# Zea mays Abscisic acid stress ripening1 (LOC542304) [B4FKG5]

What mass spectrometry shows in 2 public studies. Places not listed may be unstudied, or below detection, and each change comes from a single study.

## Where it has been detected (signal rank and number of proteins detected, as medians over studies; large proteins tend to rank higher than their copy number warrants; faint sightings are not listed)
* root	#550 of 5200 (1 study)

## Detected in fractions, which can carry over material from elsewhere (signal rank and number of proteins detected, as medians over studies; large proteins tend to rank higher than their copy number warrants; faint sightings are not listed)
* leaf, depleted of abundant proteins	#210 of 2100 (1 study)

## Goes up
* RuBisCO-depleted leaf extracts of maize inbred B73; drought (10 days) vs well-watered, in inbred B73: 7.5-fold (n=3)

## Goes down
* roots of greenhouse-grown maize plants inoculated with Andropogon virginicus soil rhizobiota; live vs autoclaved Andropogon inoculum, both under ambient moisture: 2-fold (n=3)